Gst2p (GST2) in Candida albicans

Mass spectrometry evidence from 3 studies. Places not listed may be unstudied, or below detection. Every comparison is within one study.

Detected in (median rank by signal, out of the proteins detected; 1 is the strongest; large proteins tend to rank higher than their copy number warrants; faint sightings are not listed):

* cultured cells; rank 700 of 3600 (3 studies, 690 to 1600)

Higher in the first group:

* gid5 deletion vs wild type, in Candida albicans cells: 2.1× (n=3)

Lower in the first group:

* Spider medium vs YNB minimal medium, in Candida albicans SC5314 cells: 2.7× (n=4)